# CASP8 – Caspase-8, Homo sapiens (entries 1 to 239 of 479)

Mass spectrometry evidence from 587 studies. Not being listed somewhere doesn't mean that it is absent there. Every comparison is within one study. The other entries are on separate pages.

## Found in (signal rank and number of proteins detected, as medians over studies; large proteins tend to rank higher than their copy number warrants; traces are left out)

- hematopoietic stem cells — #93 of 3500 (1 study)
- imBMEP-A cells — #260 of 3500 (1 study)
- skull bone marrow — #340 of 4300 (1 study)
- cultured breast cell line — #490 of 6900 (1 study)
- vertebra — #480 of 5700 (1 study)
- vertebra bone marrow — #500 of 5400 (1 study)
- A549-ACE2 cells (Homo sapiens with Severe acute respiratory syndrome-related coronavirus) — #620 of 5700 (1 study)
- EBC-1 cells — #860 of 7100 (1 study)
- QH cells — #620 of 3500 (1 study)
- pelvis — #830 of 5400 (1 study)
- chorionic villi — #440 of 1500 (1 study)
- WM239A cells — #1100 of 7200 (1 study)
- iPSC-derived midbrain progenitor cells — #1100 of 6700 (1 study)
- SK-HEP-1 cells — #860 of 3600 (1 study)
- skull — #960 of 4200 (2 studies, 610 to 1300)
- RPMI-8226 cells — #1200 of 6200 (2 studies)
- metastatic pancreatic ductal adenocarcinoma tumor — #1300 of 7000 (1 study)
- OCI-Ly1 cells — #1400 of 7900 (1 study)
- PSN1 cells — #1500 of 8900 (1 study)
- dermal lymphatic endothelial cells — #1100 of 4600 (1 study)
- H441 cells — #1500 of 7700 (2 studies, 1300 to 1600)
- mammary epithelial and breast cancer cell lines — #1100 of 4300 (1 study)
- MM.1S cells — #1300 of 5600 (8 studies, middle half 1100 to 2200)
- VL-17A cells — #1400 of 6100 (1 study)
- patient-derived tumoroids — #1500 of 6600 (1 study)
- SCC61 cells — #1100 of 3300 (1 study)
- NCI-H838 cells — #1000 of 3100 (1 study)
- LS1034 cells — #1700 of 7900 (1 study)
- EGI-1 cells — #1500 of 5800 (1 study)
- HCCLM3 cells — #1500 of 5800 (1 study)
- SNU-387 cells — #1500 of 6300 (2 studies, 1100 to 2000)
- 1321N1 cells — #2000 of 11000 (1 study)
- Hs 578T cells — #1400 of 5500 (1 study)
- OE19 cells — #1100 of 3200 (1 study)
- OE33 cells — #1400 of 4600 (2 studies, 550 to 2200)
- SUM159PT cells — #1500 of 5600 (5 studies, 770 to 2500)
- keratinocytes — #1300 of 4500 (2 studies, 430 to 2300)
- low-grade serous ovarian cancer cells — #1200 of 3400 (1 study)
- Patu-T cells — #1100 of 2800 (1 study)
- SNU-C5 cells (Homo sapiens with Escherichia coli) — #2000 of 9100 (1 study)
- rectal cancer — #1300 of 4000 (1 study)
- MIA PaCa-2 cells — #1700 of 6100 (9 studies, middle half 1600 to 2200)
- blood neutrophils — #1400 of 4000 (6 studies, 230 to 1700)
- blastocyst — #1600 of 5800 (1 study)
- SNU-C5 cells — #1900 of 8000 (1 study)
- HepaRG cells — #1100 of 2400 (1 study)
- bone marrow reticulocytes — #900 of 1700 (1 study)
- KM12L4a cells — #1600 of 5600 (1 study)
- NCI-H929 cells — #2000 of 8500 (1 study)
- CD4+CCR6+ T cells — #1600 of 5000 (1 study)
- lymphoma cell lines — #2200 of 9100 (1 study)
- JSQ-3 cells — #1300 of 3300 (1 study)
- AMO-1 cells — #1400 of 3900 (2 studies, 1300 to 1500)
- SK-MEL-28 cells — #2400 of 11000 (1 study)
- OPM-2 cells — #2100 of 8100 (1 study)
- decidua — #1000 of 1900 (1 study)
- EA.hy926 cells — #2000 of 7900 (2 studies, 1800 to 2300)
- A549-hACE2 cells (Homo sapiens with Severe acute respiratory syndrome coronavirus 2) — #1900 of 6700 (1 study)
- RC-K8 cells — #2100 of 7800 (1 study)
- U1 cells (Homo sapiens with Human immunodeficiency virus 1) — #1900 of 6400 (1 study)
- A549-hACE2 cells — #1900 of 6700 (1 study)
- MDA-MB-231-LM2 cells — #1800 of 5600 (1 study)
- KMS-34 cells — #1600 of 4700 (1 study)
- LS180 cells — #2500 of 11000 (1 study)
- JHOC-5 cells — #2000 of 6900 (2 studies, 1900 to 2100)
- peripheral blood leukocytes — #1500 of 4100 (1 study)
- ABC-1 cells — #1400 of 3300 (1 study)
- Capan-2 cells — #1400 of 3600 (2 studies, 1000 to 1800)
- mobilized peripheral blood CD34+ cells — #2200 of 8300 (1 study)
- urothelial cells — #2100 of 7500 (1 study)
- HT-1080 cells — #1900 of 6100 (2 studies, 450 to 3400)
- T24 cells — #2200 of 7700 (2 studies, 1400 to 3000)
- BT-474 cells — #1900 of 5800 (4 studies, 1300 to 2400)
- BT-20 cells — #1900 of 6000 (2 studies, 1300 to 2600)
- glioblastoma cells — #2100 of 7200 (3 studies, 1500 to 5300)
- urothelial cells (Homo sapiens with BK polyomavirus) — #2200 of 7500 (1 study)
- SET-2 cells — #1900 of 5900 (1 study)
- LM2 cells — #2200 of 7400 (1 study)
- ovarian clear cell carcinoma cells — #2000 of 6100 (1 study)
- NB4 cells — #1800 of 4900 (2 studies, 970 to 2600)
- NALM-6 cells — #2300 of 8100 (1 study)
- MDA-MB-468 cells — #2000 of 6200 (4 studies, 1500 to 2200)
- C3A cells — #1500 of 3400 (1 study)
- pelvis bone marrow — #1900 of 5500 (1 study)
- melanoma — #2200 of 7400 (2 studies, 1600 to 2900)
- leukemic stem/progenitor cells — #2300 of 7800 (1 study)
- SK-MEL-2 cells — #2100 of 6600 (1 study)
- NCI-H2030 cells — #2000 of 5600 (2 studies, 1400 to 2500)
- MCF10A cells — #2200 of 7200 (5 studies, 1400 to 4400)
- HPAC cells — #1700 of 4100 (2 studies, 1200 to 2200)
- Hs 766T cells — #1200 of 2100 (1 study)
- SQ20B cells — #1500 of 3200 (1 study)
- HPAF-II cells — #1800 of 4900 (1 study)
- CD8+ T cell clones — #1400 of 2800 (1 study)
- bronchoalveolar lavage fluid — #1500 of 3200 (2 studies, 1200 to 1800)
- A-498 cells — #1900 of 5300 (2 studies, 1800 to 2100)
- Flp-In 293 cells — #2300 of 7700 (1 study)
- U-937 cells — #2100 of 6100 (4 studies, 1700 to 3300)
- A549-ACE2 cells (Homo sapiens with Severe acute respiratory syndrome coronavirus 2) — #2000 of 5700 (3 studies, 620 to 2500)
- SUIT-2.028 cells — #1100 of 1700 (1 study)
- iPSC-derived astrocytes — #2200 of 6900 (3 studies, 570 to 2800)
- adipose tissue mast cells — #1500 of 3000 (1 study)
- monocyte-derived macrophages — #2100 of 5700 (4 studies, 1400 to 2800)
- QBI-293 cells — #2300 of 7000 (1 study)
- skin mast cells — #1500 of 2900 (1 study)
- neutrophils — #1600 of 3200 (3 studies, 1300 to 1700)
- SaOS-2 cells — #2300 of 7000 (1 study)
- lung — #2600 of 8800 (3 studies, 2400 to 2600)
- U2OS cells — #2300 of 6700 (11 studies, middle half 1900 to 3200)
- KBM-7 cells — #2400 of 7500 (1 study)
- DLD-1 cells — #2600 of 8900 (3 studies, 1800 to 3200)
- trophectoderm-like cells — #2600 of 8600 (1 study)
- GP2d cells — #2200 of 6200 (1 study)
- giant cell tumor of bone cells — #2300 of 7000 (1 study)
- AML blasts — #2100 of 5800 (2 studies, 1000 to 3200)
- memory T cells — #2100 of 5500 (1 study)
- JJN-3 cells — #2600 of 8400 (1 study)
- ES-2 cells — #2000 of 4800 (1 study)
- AsPC-1 cells — #2100 of 5300 (2 studies, 1300 to 2800)
- KGN cells — #1800 of 4100 (3 studies, 1300 to 2100)
- Calu-3 cells (Homo sapiens with Severe acute respiratory syndrome coronavirus 2) — #2400 of 7400 (4 studies, 1600 to 3400)
- ACHN cells — #1700 of 3400 (1 study)
- NCI-H292 cells — #2200 of 6000 (1 study)
- placenta barrier model — #2400 of 7000 (1 study)
- A549-ACE2 cells — #2200 of 5700 (3 studies, 620 to 2200)
- MelJuSo cells — #2300 of 6700 (1 study)
- DU145 cells — #2300 of 6200 (2 studies, 2000 to 2500)
- Panc 10.05 cells — #2100 of 5500 (1 study)
- A549 cells (Homo sapiens with Simian adenovirus Y25 with Severe acute respiratory syndrome coronavirus 2) — #2300 of 6400 (1 study)
- MDA-MB-231 cells — #2200 of 5900 (19 studies, middle half 2000 to 2800)
- KG-1 cells — #2300 of 6000 (1 study)
- HPNE cells — #2000 of 4900 (1 study)
- HUVEC-CS cells — #2200 of 5900 (1 study)
- intermediate monocytes — #1900 of 4100 (1 study)
- monocytes — #1700 of 3400 (2 studies, 1500 to 1900)
- monocytes (Homo sapiens with Zika virus) — #1600 of 2800 (1 study)
- 2-cell embryo — #2300 of 6100 (1 study)
- luminal progenitor cells — #2300 of 5800 (1 study)
- UMRC-2 cells — #1500 of 2400 (1 study)
- HaCaT cells (Homo sapiens with Human alphaherpesvirus 1) — #2300 of 5800 (1 study)
- iPSC-derived microglia — #2400 of 6500 (3 studies, 1700 to 3300)
- NIH:OVCAR-3 cells — #2100 of 4900 (1 study)
- synovial membrane — #2500 of 7000 (1 study)
- low-grade serous ovarian carcinoma cell lines — #2200 of 5500 (1 study)
- colon cancer cells — #2300 of 6100 (1 study)
- CD8+ T cells — #1600 of 2900 (1 study)
- HEK293 Flp-In cells — #2800 of 8400 (1 study)
- KG-1a cells — #2300 of 6000 (1 study)
- Caki-2 cells — #1700 of 3300 (1 study)
- pancreatic cancer cells — #2500 of 7000 (2 studies, 2400 to 2700)
- PC-3 cells — #2500 of 6900 (5 studies, 1800 to 3200)
- naive T cells — #2300 of 5400 (1 study)
- Ishikawa cells — #2200 of 5400 (2 studies, 520 to 4000)
- OCI-AML3 cells — #2200 of 5100 (2 studies, 1000 to 3400)
- SW1463 cells — #2900 of 8600 (1 study)
- sputum — #1600 of 2600 (1 study)
- BT40 cells — #2100 of 4600 (1 study)
- BLM cells — #2800 of 7700 (1 study)
- renal proximal tubular epithelial cells — #2700 of 7500 (1 study)
- renal proximal tubular epithelial cells (Homo sapiens with BK polyomavirus) — #2700 of 7500 (1 study)
- THP-1 cells — #2500 of 6100 (10 studies, middle half 2400 to 3200)
- gingival crevicular fluid (Homo sapiens with microbial community) — #1600 of 2500 (1 study)
- kidney tubular epithelial cells — #3100 of 9200 (1 study)
- SUIT-2 cells — #1500 of 2100 (1 study)
- intestinal epithelial cell monolayers — #2400 of 5500 (1 study)
- NCI-H1975 cells — #2400 of 5500 (2 studies, 1400 to 3300)
- Kasumi-1 cells — #2300 of 5000 (2 studies, 1400 to 3100)
- U-87 MG cells — #2800 of 7900 (2 studies, 2400 to 3300)
- MCF7 and T47D cells — #2800 of 7400 (1 study)
- A549 cells (Homo sapiens with Influenza A virus) — #2700 of 7100 (4 studies, 2400 to 3100)
- SK-OV-3 cells — #2100 of 4400 (4 studies, 1600 to 3000)
- SKOV3-IP1 cells — #2600 of 6300 (1 study)
- T cells — #2100 of 4200 (4 studies, 1200 to 2400)
- peripheral blood mononuclear cells — #2500 of 6100 (4 studies, 2100 to 3700)
- pancreatic cancer cell lines — #1900 of 3500 (1 study)
- tear fluid — #1800 of 3200 (2 studies, 1500 to 2200)
- cancer cell lines — #2700 of 6900 (2 studies, 1200 to 4200)
- KURAMOCHI cells — #2300 of 5100 (1 study)
- pericytes — #2700 of 6500 (1 study)
- skin organoid epidermis — #2800 of 7100 (1 study)
- A549 cells — #2700 of 6500 (23 studies, middle half 2200 to 3000)
- CD3+ T cells — #1800 of 3100 (1 study)
- A549 cells (Homo sapiens with Severe acute respiratory syndrome coronavirus 2) — #2600 of 6000 (2 studies, 2500 to 2600)
- LPS141 cells — #2700 of 6600 (1 study)
- Jurkat cells — #2700 of 6500 (13 studies, middle half 2000 to 3200)
- iPSC-derived macrophages — #2900 of 7200 (2 studies, 2400 to 3300)
- LP-1 cells — #3000 of 8100 (1 study)
- HMy2.C1R cells — #3000 of 7700 (1 study)
- prostate tumor orthograft (Homo sapiens with Mus musculus) — #1800 of 2700 (1 study)
- MEL202 R625G-DEG cells — #3000 of 7900 (1 study)
- pericytes (Homo sapiens with Human immunodeficiency virus 1 with Severe acute respiratory syndrome coronavirus 2) — #2800 of 6500 (1 study)
- RKO cells — #2600 of 5900 (7 studies, 1100 to 3400)
- PLB-985 cells — #2600 of 5900 (1 study)
- HepAD38 cells — #2300 of 4400 (1 study)
- pericytes (Homo sapiens with Severe acute respiratory syndrome coronavirus 2) — #2800 of 6500 (1 study)
- OVCAR-8 cells — #2800 of 6300 (2 studies, 2000 to 3500)
- SKM-1 cells — #2700 of 6000 (1 study)
- RCC4 cells — #2800 of 6300 (1 study)
- lung tumor — #2200 of 4100 (4 studies, 2100 to 3200)
- BT-549 cells — #2900 of 7000 (3 studies, 2600 to 3500)
- SW1990 cells — #3000 of 7000 (1 study)
- Flp-In T-REx 293 cells — #3200 of 8300 (1 study)
- SU.86.86 cells — #3100 of 7900 (1 study)
- MCF7 cells — #2900 of 6500 (16 studies, middle half 2600 to 3100)
- MEG-01 cells — #3000 of 7300 (2 studies, 2500 to 3600)
- HepG2 cells — #2900 of 6700 (17 studies, middle half 2400 to 3400)
- kidney — #2900 of 6400 (1 study)
- THP-1 macrophages — #2600 of 5200 (6 studies, 2100 to 3700)
- Caki-1 cells — #2100 of 3400 (1 study)
- Huh7 cells — #3100 of 7500 (8 studies, middle half 2900 to 3600)
- cultured cancer cells — #3300 of 8300 (1 study)
- pleura — #2700 of 5500 (1 study)
- NCI-H1568 cells — #3000 of 7200 (1 study)
- UM-UC-3 cells — #2300 of 4100 (2 studies, 2200 to 2500)
- NCI-H660 cells — #3500 of 9500 (1 study)
- regulatory T cells — #2000 of 3100 (1 study)
- Merkel cell carcinoma xenograft tumor (Homo sapiens with Mus musculus) — #3800 of 11000 (1 study)
- Calu-3 cells — #3200 of 7400 (2 studies, 2200 to 4100)
- H1299 cells — #3200 of 7500 (2 studies, 1800 to 4600)
- KM12C cells — #3000 of 6800 (1 study)
- HCT-15 cells — #2800 of 5900 (2 studies, 2400 to 3200)
- SK-BR-3 cells — #2800 of 5700 (2 studies, 1900 to 3600)
- jejunal enteroids — #3000 of 6700 (1 study)
- skin — #2600 of 5000 (2 studies, 2400 to 2900)
- chronic lymphocytic leukemia cells — #2400 of 4000 (2 studies, 2300 to 2400)
- colorectal tumor — #2900 of 6100 (3 studies, 2600 to 4100)
- N/TERT keratinocytes — #2600 of 4700 (1 study)
- HCT116 cells — #2900 of 6000 (23 studies, middle half 2400 to 3100)
- LNCaP cells — #3300 of 7700 (2 studies, 3100 to 3500)
- Caco-2 cells (Homo sapiens with Severe acute respiratory syndrome coronavirus 2) — #2700 of 5100 (4 studies, 1900 to 3700)
- Caco-2 cells — #2800 of 5700 (4 studies, 1500 to 3800)
- Huh7 cells (Homo sapiens with Severe acute respiratory syndrome coronavirus 2) — #2900 of 5900 (2 studies, 2300 to 3500)
- prostate cancer organoids — #3200 of 7100 (1 study)
- HEL cells — #2800 of 5500 (1 study)
- Panc-1 cells — #3000 of 6200 (6 studies, 1200 to 3500)
- HCC1937 cells — #2400 of 4100 (1 study)
- Ewing sarcoma xenograft tumors (Homo sapiens with Mus musculus) — #2800 of 5600 (1 study)
- LOUCY cells — #2300 of 3600 (1 study)
- liver metastasis — #3200 of 7000 (1 study)